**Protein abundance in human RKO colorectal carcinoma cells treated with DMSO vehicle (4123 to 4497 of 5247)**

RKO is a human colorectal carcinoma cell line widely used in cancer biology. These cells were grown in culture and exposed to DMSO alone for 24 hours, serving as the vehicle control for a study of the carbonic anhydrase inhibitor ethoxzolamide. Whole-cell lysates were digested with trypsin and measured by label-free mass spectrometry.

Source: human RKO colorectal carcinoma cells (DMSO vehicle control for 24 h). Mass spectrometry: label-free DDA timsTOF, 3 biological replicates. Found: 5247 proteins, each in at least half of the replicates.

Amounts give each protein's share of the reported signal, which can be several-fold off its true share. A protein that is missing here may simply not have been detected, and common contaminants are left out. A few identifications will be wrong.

gene name	protein name	abundance (ppm)	detected in
CLASRP	CLK4-associating serine/arginine rich protein	14	3/3
GRK2	Beta-adrenergic receptor kinase 1	14	3/3
THBS1	Thrombospondin-1	14	3/3
EPN2	Epsin-2	14	3/3
PAPOLG	Poly(A) polymerase gamma	14	3/3
GTF2H2	General transcription factor IIH subunit 2	14	3/3
MYH10	Myosin-10	14	3/3
CLTA	Clathrin light chain A	14	3/3
FMC1	Protein FMC1 homolog	14	3/3
SMG7	Nonsense-mediated mRNA decay factor SMG7	14	3/3
APC	Adenomatous polyposis coli protein	14	3/3
RAC3	Ras-related C3 botulinum toxin substrate 3	14	3/3
NDUFAF5	Arginine-hydroxylase NDUFAF5, mitochondrial	14	3/3
ERAP2	Endoplasmic reticulum aminopeptidase 2	14	3/3
RFX1	MHC class II regulatory factor RFX1	14	3/3
MAP3K1	Mitogen-activated protein kinase kinase kinase 1	14	3/3
OSBPL9	Oxysterol-binding protein-related protein 9	14	3/3
KDM4A	Lysine-specific demethylase 4A	14	3/3
PPP1R3D	Protein phosphatase 1 regulatory subunit 3D	14	3/3
EEFSEC	Selenocysteine-specific elongation factor	14	3/3
HEXIM1	Protein HEXIM1	14	3/3
FAM241A	Uncharacterized protein FAM241A	14	3/3
SOD1	Superoxide dismutase [Cu-Zn]	14	3/3
COG6	Conserved oligomeric Golgi complex subunit 6	14	3/3
NXT1	NTF2-related export protein 1	14	3/3
GLIPR1	Glioma pathogenesis-related protein 1	14	3/3
SNUPN	Snurportin-1	14	3/3
NUDT16	U8 snoRNA-decapping enzyme	14	3/3
SPAG7	Sperm-associated antigen 7	14	3/3
LRCH3	DISP complex protein LRCH3	14	3/3
IGBP1	Immunoglobulin-binding protein 1	14	3/3
BET1	BET1 homolog	14	3/3
ARL1	ADP-ribosylation factor-like protein 1	14	3/3
MAN2A1	Alpha-mannosidase 2	14	3/3
RNASEH2A	Ribonuclease H2 subunit A	14	3/3
PASK	PAS domain-containing serine/threonine-protein kinase	13	3/3
CTU1	Cytoplasmic tRNA 2-thiolation protein 1	13	3/3
KNTC1	Kinetochore-associated protein 1	13	3/3
RBMS2	RNA-binding motif, single-stranded-interacting protein 2	13	3/3
SLC9A1	Sodium/hydrogen exchanger 1	13	3/3
NSMCE2	E3 SUMO-protein ligase NSE2	13	3/3
PHLDA2	Pleckstrin homology-like domain family A member 2	13	3/3
AP5B1	AP-5 complex subunit beta-1	13	3/3
SELENON	Selenoprotein N	13	3/3
RGL2	Ral guanine nucleotide dissociation stimulator-like 2	13	3/3
NPEPL1	Probable aminopeptidase NPEPL1	13	3/3
DGKZ	Diacylglycerol kinase zeta	13	3/3
ORMDL3	ORM1-like protein 3	13	3/3
PLEKHO2	Pleckstrin homology domain-containing family O member 2	13	3/3
DOCK6	Dedicator of cytokinesis protein 6	13	3/3
WIPI2	WD repeat domain phosphoinositide-interacting protein 2	13	3/3
ATF1	Cyclic AMP-dependent transcription factor ATF-1	13	3/3
GPR180	Integral membrane protein GPR180	13	3/3
ZNF629	Zinc finger protein 629	13	3/3
MLLT1	Protein ENL	13	3/3
CD276	CD276 antigen	13	3/3
TOLLIP	Toll-interacting protein	13	3/3
SLC25A20	Mitochondrial carnitine/acylcarnitine carrier protein	13	3/3
COPS8	COP9 signalosome complex subunit 8	13	3/3
NTHL1	Endonuclease III-like protein 1	13	3/3
SIK3	Serine/threonine-protein kinase SIK3	13	3/3
PRCP	Lysosomal Pro-X carboxypeptidase	13	3/3
CYTH2	Cytohesin-2	13	3/3
KIF20B	Kinesin-like protein KIF20B	13	3/3
TAOK2	Serine/threonine-protein kinase TAO2	13	3/3
SIRT1	NAD-dependent protein deacetylase sirtuin-1	13	3/3
EMC8	ER membrane protein complex subunit 8	13	3/3
MARCKS	Myristoylated alanine-rich C-kinase substrate	13	3/3
GNB1L	Guanine nucleotide-binding protein subunit beta-like protein 1	13	3/3
THAP4	Peroxynitrite isomerase THAP4	13	3/3
RAB3B	Ras-related protein Rab-3B	13	3/3
SIRT7	NAD-dependent protein deacetylase sirtuin-7	13	2/3
POLR3A	DNA-directed RNA polymerase III subunit RPC1	13	3/3
ABHD11	sn-1-specific diacylglycerol lipase ABHD11	13	3/3
PAAF1	Proteasomal ATPase-associated factor 1	13	3/3
PEX13	Peroxisomal membrane protein PEX13	13	3/3
CD63	CD63 antigen	13	3/3
SATB2	DNA-binding protein SATB2	13	3/3
ECSIT	Evolutionarily conserved signaling intermediate in Toll pathway, mitochondrial	13	3/3
CTSC	Dipeptidyl peptidase 1	13	3/3
PIH1D1	PIH1 domain-containing protein 1	13	3/3
TOX4	TOX high mobility group box family member 4	13	3/3
LRRC14	Leucine-rich repeat-containing protein 14	13	3/3
LCLAT1	Lysocardiolipin acyltransferase 1	13	3/3
TLN2	Talin-2	13	3/3
ARHGEF11	Rho guanine nucleotide exchange factor 11	13	3/3
PEF1	Peflin	13	3/3
CBR4	3-oxoacyl-[acyl-carrier-protein] reductase	13	3/3
PIP4K2B	Phosphatidylinositol 5-phosphate 4-kinase type-2 beta	13	3/3
AKAP10	A-kinase anchor protein 10, mitochondrial	13	3/3
VPS11	Vacuolar protein sorting-associated protein 11 homolog	13	3/3
LAMP2	Lysosome-associated membrane glycoprotein 2	13	3/3
IFIT5	Interferon-induced protein with tetratricopeptide repeats 5	13	3/3
PIAS4	E3 SUMO-protein ligase PIAS4	13	3/3
MSRA	Mitochondrial peptide methionine sulfoxide reductase	12	3/3
CASP7	Caspase-7	12	3/3
GEM	GTP-binding protein GEM	12	3/3
ARHGEF28	Rho guanine nucleotide exchange factor 28	12	3/3
TRPC4AP	Short transient receptor potential channel 4-associated protein	12	3/3
EMSY	BRCA2-interacting transcriptional repressor EMSY	12	3/3
C1D	Nuclear nucleic acid-binding protein C1D	12	3/3
RGPD5	RANBP2-like and GRIP domain-containing protein 5/6	12	3/3
KLHL22	Kelch-like protein 22	12	3/3
SNRPC	U1 small nuclear ribonucleoprotein C	12	3/3
VEZT	Vezatin	12	3/3
USP34	Ubiquitin carboxyl-terminal hydrolase 34	12	3/3
STBD1	Starch-binding domain-containing protein 1	12	3/3
CYB5B	Cytochrome b5 type B	12	3/3
MAGOH	Protein mago nashi homolog	12	3/3
PRCC	Proline-rich protein PRCC	12	3/3
POLR2D	DNA-directed RNA polymerase II subunit RPB4	12	3/3
GLTP	Glycolipid transfer protein	12	3/3
MEAK7	MTOR-associated protein MEAK7	12	3/3
PIP4P1	Type 1 phosphatidylinositol 4,5-bisphosphate 4-phosphatase	12	3/3
ZNF592	Zinc finger protein 592	12	3/3
METTL2A	tRNA N(3)-cytidine methyltransferase METTL2A	12	3/3
RPLP1	Large ribosomal subunit protein P1	12	3/3
SLC5A6	Sodium-dependent multivitamin transporter	12	3/3
CAMK1	Calcium/calmodulin-dependent protein kinase type 1	12	3/3
MRS2	Magnesium transporter MRS2 homolog, mitochondrial	12	3/3
KDM3A	Lysine-specific demethylase 3A	12	3/3
GABARAP	Gamma-aminobutyric acid receptor-associated protein	12	3/3
TBCE	Tubulin-specific chaperone E	12	3/3
DPH2	2-(3-amino-3-carboxypropyl)histidine synthase subunit 2	12	2/3
HLCS	Biotin--protein ligase	12	3/3
KIRREL1	Kin of IRRE-like protein 1	12	3/3
PPP1R2	Protein phosphatase inhibitor 2	12	3/3
ANAPC4	Anaphase-promoting complex subunit 4	12	3/3
LDLR	Low-density lipoprotein receptor	12	3/3
ARNT	Aryl hydrocarbon receptor nuclear translocator	12	3/3
ZNF687	Zinc finger protein 687	12	3/3
CYFIP2	Cytoplasmic FMR1-interacting protein 2	12	3/3
FAM111A	Serine protease FAM111A	12	3/3
MTFR2	Mitochondrial fission regulator 2	12	3/3
PLEKHF2	Pleckstrin homology domain-containing family F member 2	12	3/3
GFER	FAD-linked sulfhydryl oxidase ALR	12	3/3
GPAT4	Glycerol-3-phosphate acyltransferase 4	12	3/3
ETS1	Protein C-ets-1	12	3/3
ICE1	Little elongation complex subunit 1	12	3/3
TIMM17B	Mitochondrial import inner membrane translocase subunit Tim17-B	12	3/3
CEP135	Centrosomal protein of 135 kDa	12	3/3
CDC16	Cell division cycle protein 16 homolog	12	3/3
CAMK2G	Calcium/calmodulin-dependent protein kinase type II subunit gamma	12	3/3
GK	Glycerol kinase	12	3/3
PIK3R2	Phosphatidylinositol 3-kinase regulatory subunit beta	12	3/3
LDAH	Lipid droplet-associated hydrolase	12	3/3
ATP6V0D1	V-type proton ATPase subunit d 1	12	3/3
BRSK2	Serine/threonine-protein kinase BRSK2	12	3/3
CFDP1	Craniofacial development protein 1	12	3/3
MRPL54	Large ribosomal subunit protein mL54	12	3/3
ZBTB7A	Zinc finger and BTB domain-containing protein 7A	12	3/3
MTX2	Metaxin-2	12	3/3
UBAC2	Ubiquitin-associated domain-containing protein 2	12	3/3
MED13	Mediator of RNA polymerase II transcription subunit 13	12	3/3
CCNA2	Cyclin-A2	12	3/3
APTX	Aprataxin	12	3/3
TOR1B	Torsin-1B	12	3/3
SCAMP4	Secretory carrier-associated membrane protein 4	12	3/3
IKBKG	NF-kappa-B essential modulator	12	3/3
CETN2	Centrin-2	12	3/3
PML	Protein PML	12	3/3
LIG4	DNA ligase 4	12	3/3
MAP2K7	Dual specificity mitogen-activated protein kinase kinase 7	12	2/3
GDE1	Glycerophosphodiester phosphodiesterase 1	12	3/3
GTPBP3	5-taurinomethyluridine-[tRNA] synthase subunit GTPB3, mitochondrial	12	2/3
SLBP	Histone RNA hairpin-binding protein	11	3/3
VPS45	Vacuolar protein sorting-associated protein 45	11	3/3
MACO1	Macoilin	11	3/3
PRTFDC1	Phosphoribosyltransferase domain-containing protein 1	11	3/3
PLEKHG2	Pleckstrin homology domain-containing family G member 2	11	3/3
INO80C	INO80 complex subunit C	11	3/3
PKHD1L1	Fibrocystin-L	11	3/3
NDUFB11	NADH dehydrogenase [ubiquinone] 1 beta subcomplex subunit 11, mitochondrial	11	3/3
RAPH1	Ras-associated and pleckstrin homology domains-containing protein 1	11	3/3
FCHSD1	F-BAR and double SH3 domains protein 1	11	3/3
PCBP4	Poly(rC)-binding protein 4	11	2/3
ERLEC1	Endoplasmic reticulum lectin 1	11	3/3
PLBD2	Putative phospholipase B-like 2	11	3/3
SP3	Transcription factor Sp3	11	3/3
SUN2	SUN domain-containing protein 2	11	3/3
CANT1	Soluble calcium-activated nucleotidase 1	11	3/3
RSRC1	Serine/Arginine-related protein 53	11	3/3
ST6GALNAC4	Alpha-N-acetyl-neuraminyl-2,3-beta-galactosyl-1,3-N-acetyl-galactosaminide alpha-2,6-sialyltransferase	11	3/3
CHD7	Chromodomain-helicase-DNA-binding protein 7	11	3/3
CMTM3	CKLF-like MARVEL transmembrane domain-containing protein 3	11	3/3
NSUN6	tRNA (cytosine(72)-C(5))-methyltransferase NSUN6	11	3/3
FTO	Alpha-ketoglutarate-dependent dioxygenase FTO	11	3/3
SLC12A9	Solute carrier family 12 member 9	11	3/3
OS9	Protein OS-9	11	3/3
UBE2E3	Ubiquitin-conjugating enzyme E2 E3	11	2/3
ITPK1	Inositol-tetrakisphosphate 1-kinase	11	3/3
METTL14	N(6)-adenosine-methyltransferase non-catalytic subunit METTL14	11	3/3
ZNF440	Zinc finger protein 440	11	3/3
CCN1	CCN family member 1	11	3/3
GON4L	GON-4-like protein	11	3/3
ATG16L1	Autophagy-related protein 16-1	11	3/3
SDF4	45 kDa calcium-binding protein	11	3/3
SLC30A9	Proton-coupled zinc antiporter SLC30A9, mitochondrial	11	3/3
ACTR6	Actin-related protein 6	11	3/3
RAB27A	Ras-related protein Rab-27A	11	3/3
FAS	Tumor necrosis factor receptor superfamily member 6	11	3/3
DNAJB11	DnaJ homolog subfamily B member 11	11	3/3
MAML1	Mastermind-like protein 1	11	3/3
DOT1L	Histone-lysine N-methyltransferase, H3 lysine-79 specific	11	2/3
TTL	Tubulin--tyrosine ligase	11	3/3
AUH	Methylglutaconyl-CoA hydratase, mitochondrial	11	3/3
MBD1	Methyl-CpG-binding domain protein 1	11	3/3
CLN6	Ceroid-lipofuscinosis neuronal protein 6	11	3/3
PIK3CB	Phosphatidylinositol 4,5-bisphosphate 3-kinase catalytic subunit beta isoform	11	3/3
AKAP8L	A-kinase anchor protein 8-like	11	3/3
DOK1	Docking protein 1	11	2/3
SEC61A2	Protein transport protein Sec61 subunit alpha isoform 2	11	3/3
STXBP2	Syntaxin-binding protein 2	11	3/3
SLC25A33	Solute carrier family 25 member 33	11	3/3
GTF2E1	General transcription factor IIE subunit 1	11	3/3
HEATR6	HEAT repeat-containing protein 6	11	3/3
SMARCAD1	SWI/SNF-related matrix-associated actin-dependent regulator of chromatin subfamily A containing DEAD/H box 1	11	3/3
PDCD6	Programmed cell death protein 6	11	3/3
MGAT1	Alpha-1,3-mannosyl-glycoprotein 2-beta-N-acetylglucosaminyltransferase	11	3/3
ZNF184	Zinc finger protein 184	11	3/3
FAR1	Fatty acyl-CoA reductase 1	11	3/3
NECTIN2	Nectin-2	11	3/3
FNTB	Protein farnesyltransferase subunit beta	11	3/3
PLEKHG3	Pleckstrin homology domain-containing family G member 3	11	3/3
SFT2D3	Vesicle transport protein SFT2C	11	2/3
OSTC	Oligosaccharyltransferase complex subunit OSTC	11	3/3
JAGN1	Protein jagunal homolog 1	11	3/3
MIX23	Protein MIX23	11	3/3
ASCC2	Activating signal cointegrator 1 complex subunit 2	11	3/3
MORF4L1	Mortality factor 4-like protein 1	11	3/3
MEN1	Menin	11	3/3
ZFP37	Zinc finger protein 37 homolog	11	3/3
GDAP2	Ganglioside-induced differentiation-associated protein 2	11	3/3
C3orf38	Uncharacterized protein C3orf38	11	3/3
SUMO3	Small ubiquitin-related modifier 3	11	2/3
MRPL18	Large ribosomal subunit protein uL18m	11	3/3
MOB2	MOB kinase activator 2	11	2/3
SKP2	S-phase kinase-associated protein 2	11	3/3
VAMP7	Vesicle-associated membrane protein 7	11	3/3
MRGBP	MRG/MORF4L-binding protein	11	3/3
TFB1M	Dimethyladenosine transferase 1, mitochondrial	11	3/3
LRRC8B	Volume-regulated anion channel subunit LRRC8B	11	3/3
RPTOR	Regulatory-associated protein of mTOR	11	3/3
TMEM192	Transmembrane protein 192	11	3/3
UBN2	Ubinuclein-2	11	3/3
KDM1B	Lysine-specific histone demethylase 2	11	3/3
PATZ1	POZ-, AT hook-, and zinc finger-containing protein 1	11	3/3
ZFTRAF1	Zinc finger TRAF-type-containing protein 1	11	3/3
TYW3	tRNA wybutosine-synthesizing protein 3 homolog	11	3/3
NUP42	Nucleoporin NUP42	11	3/3
PRC1	Protein regulator of cytokinesis 1	11	3/3
PTCD1	Pentatricopeptide repeat-containing protein 1, mitochondrial	11	3/3
FAM118B	Protein FAM118B	10	3/3
HSP90AA4P	Putative heat shock protein HSP 90-alpha A4	10	3/3
CDK13	Cyclin-dependent kinase 13	10	3/3
ARFRP1	ADP-ribosylation factor-related protein 1	10	3/3
CCDC134	Coiled-coil domain-containing protein 134	10	2/3
CAMSAP1	Calmodulin-regulated spectrin-associated protein 1	10	3/3
ZNF318	Zinc finger protein 318	10	3/3
ALKBH1	Nucleic acid dioxygenase ALKBH1	10	3/3
FNTA	Protein farnesyltransferase/geranylgeranyltransferase type-1 subunit alpha	10	3/3
DNASE2	Deoxyribonuclease-2-alpha	10	3/3
LIAT1	Protein LIAT1	10	3/3
SEPTIN3	Neuronal-specific septin-3	10	3/3
ACAD11	Acyl-CoA dehydrogenase family member 11	10	3/3
WDFY2	WD repeat and FYVE domain-containing protein 2	10	3/3
SLC1A4	Neutral amino acid transporter A	10	3/3
POLRMT	DNA-directed RNA polymerase, mitochondrial	10	3/3
FBXO28	F-box only protein 28	10	3/3
UBA52	Ubiquitin-ribosomal protein eL40 fusion protein	10	3/3
IRAK4	Interleukin-1 receptor-associated kinase 4	10	3/3
HS1BP3	HCLS1-binding protein 3	10	3/3
ADGRE5	Adhesion G protein-coupled receptor E5	10	3/3
PTGR2	Prostaglandin reductase 2	10	3/3
PUS3	tRNA pseudouridine(38/39) synthase	10	3/3
SERINC1	Serine incorporator 1	10	3/3
GAS2L3	GAS2-like protein 3	10	3/3
PPP2R5C	Serine/threonine-protein phosphatase 2A 56 kDa regulatory subunit gamma isoform	10	3/3
RABEP2	Rab GTPase-binding effector protein 2	10	3/3
NUDT12	NAD-capped RNA hydrolase NUDT12	10	3/3
EFNB1	Ephrin-B1	10	3/3
PLA2G15	Lysosomal phospholipase A and acyltransferase	10	3/3
ATG101	Autophagy-related protein 101	10	3/3
CAMSAP2	Calmodulin-regulated spectrin-associated protein 2	10	3/3
FARP1	FERM, ARHGEF and pleckstrin domain-containing protein 1	10	3/3
NLRX1	NLR family member X1	10	2/3
SMAD4	Mothers against decapentaplegic homolog 4	10	3/3
CIT	Citron Rho-interacting kinase	10	3/3
GTF2A2	Transcription initiation factor IIA subunit 2	10	3/3
NR2C2	Nuclear receptor subfamily 2 group C member 2	10	3/3
SLC25A15	Mitochondrial ornithine transporter 1	10	3/3
PLCG2	1-phosphatidylinositol 4,5-bisphosphate phosphodiesterase gamma-2	10	3/3
ICMT	Protein-S-isoprenylcysteine O-methyltransferase	9.9	3/3
GINS3	DNA replication complex GINS protein PSF3	9.9	3/3
PHKA1	Phosphorylase b kinase regulatory subunit alpha, skeletal muscle isoform	9.9	3/3
MICAL3	[F-actin]-monooxygenase MICAL3	9.9	3/3
MAP4K2	Mitogen-activated protein kinase kinase kinase kinase 2	9.9	3/3
MTFP1	Mitochondrial fission process protein 1	9.9	3/3
PHAX	Phosphorylated adapter RNA export protein	9.8	3/3
ZNF292	Zinc finger protein 292	9.8	3/3
RABAC1	Prenylated Rab acceptor protein 1	9.8	3/3
TXNDC9	Thioredoxin domain-containing protein 9	9.8	3/3
ANAPC5	Anaphase-promoting complex subunit 5	9.7	3/3
PI4KA	Phosphatidylinositol 4-kinase alpha	9.7	3/3
KDM5A	Lysine-specific demethylase 5A	9.7	3/3
ZNF644	Zinc finger protein 644	9.7	3/3
ERCC5	DNA excision repair protein ERCC-5	9.7	3/3
SIRPA	Tyrosine-protein phosphatase non-receptor type substrate 1	9.7	3/3
AMZ2	Archaemetzincin-2	9.7	3/3
DDAH2	Putative hydrolase DDAH2	9.7	2/3
ZCCHC3	Zinc finger CCHC domain-containing protein 3	9.7	3/3
ARL2	ADP-ribosylation factor-like protein 2	9.7	3/3
PRMT7	Protein arginine N-methyltransferase 7	9.6	3/3
RAB4A	Ras-related protein Rab-4A	9.6	3/3
PAM16	Mitochondrial import inner membrane translocase subunit TIM16	9.6	3/3
SLC4A7	Sodium bicarbonate cotransporter 3	9.6	3/3
IGSF8	Immunoglobulin superfamily member 8	9.6	3/3
NDOR1	NADPH-dependent diflavin oxidoreductase 1	9.6	3/3
UBXN6	UBX domain-containing protein 6	9.6	3/3
HIBCH	3-hydroxyisobutyryl-CoA hydrolase, mitochondrial	9.6	3/3
CABIN1	Calcineurin-binding protein cabin-1	9.6	3/3
CST3	Cystatin-C	9.6	3/3
POLB	DNA polymerase beta	9.5	3/3
XRCC3	DNA repair protein XRCC3	9.5	3/3
EYA3	Protein phosphatase EYA3	9.5	3/3
ASAP3	Arf-GAP with SH3 domain, ANK repeat and PH domain-containing protein 3	9.5	3/3
NCOA7	Nuclear receptor coactivator 7	9.5	3/3
TMEM87A	Transmembrane protein 87A	9.4	3/3
SSH1	Protein phosphatase Slingshot homolog 1	9.4	3/3
BPGM	Bisphosphoglycerate mutase	9.4	3/3
MIER1	Mesoderm induction early response protein 1	9.4	3/3
GNE	Bifunctional UDP-N-acetylglucosamine 2-epimerase/N-acetylmannosamine kinase	9.4	3/3
SLC44A1	Choline transporter-like protein 1	9.4	3/3
ARAF	Serine/threonine-protein kinase A-Raf	9.3	3/3
MGAT5	Alpha-1,6-mannosylglycoprotein 6-beta-N-acetylglucosaminyltransferase A	9.3	3/3
SMC6	Structural maintenance of chromosomes protein 6	9.3	3/3
DGCR8	Microprocessor complex subunit DGCR8	9.3	3/3
SLC35F2	Solute carrier family 35 member F2	9.3	3/3
ADAM9	Disintegrin and metalloproteinase domain-containing protein 9	9.3	3/3
ARRDC1	Arrestin domain-containing protein 1	9.3	3/3
ERBB2	Receptor tyrosine-protein kinase erbB-2	9.3	3/3
PAPSS2	Bifunctional 3'-phosphoadenosine 5'-phosphosulfate synthase 2	9.2	3/3
PPP1R9A	Neurabin-1	9.2	3/3
ZNF451	E3 SUMO-protein ligase ZNF451	9.2	3/3
TUBB3	Tubulin beta-3 chain	9.2	3/3
PDCL	Phosducin-like protein	9.2	3/3
BCL2L13	Bcl-2-like protein 13	9.2	3/3
PEX16	Peroxisomal membrane protein PEX16	9.2	2/3
MTG1	Mitochondrial ribosome-associated GTPase 1	9.2	3/3
ELMOD2	ELMO domain-containing protein 2	9.2	3/3
GXYLT1	Glucoside xylosyltransferase 1	9.2	3/3
PAXIP1	PAX-interacting protein 1	9.1	3/3
GAN	Gigaxonin	9.1	3/3
CDK16	Cyclin-dependent kinase 16	9.1	3/3
MLYCD	Malonyl-CoA decarboxylase, mitochondrial	9.1	3/3
DPH7	Diphthine methyltransferase	9.1	3/3
TYW1	S-adenosyl-L-methionine-dependent tRNA 4-demethylwyosine synthase TYW1	9.1	3/3
ZBTB33	Transcriptional regulator Kaiso	9.1	3/3
DUSP11	RNA/RNP complex-1-interacting phosphatase	9.1	3/3
CHML	Rab proteins geranylgeranyltransferase component A 2	9.1	3/3
CLMN	Calmin	9	3/3
TEAD1	Transcriptional enhancer factor TEF-1	9	3/3
FCHO2	F-BAR domain only protein 2	9	3/3
WDR62	WD repeat-containing protein 62	9	3/3
NDUFV2	NADH dehydrogenase [ubiquinone] flavoprotein 2, mitochondrial	9	3/3
PANK3	Pantothenate kinase 3	9	3/3
COQ8A	Atypical kinase COQ8A, mitochondrial	8.9	3/3
SLC19A1	Reduced folate transporter	8.9	3/3
RASSF7	Ras association domain-containing protein 7	8.9	3/3
COA7	Cytochrome c oxidase assembly factor 7	8.9	3/3
TMEM237	Transmembrane protein 237	8.9	3/3
APPL2	DCC-interacting protein 13-beta	8.9	3/3
KANK2	KN motif and ankyrin repeat domain-containing protein 2	8.9	3/3
FAM114A1	Protein NOXP20	8.9	3/3
AMOTL2	Angiomotin-like protein 2	8.9	3/3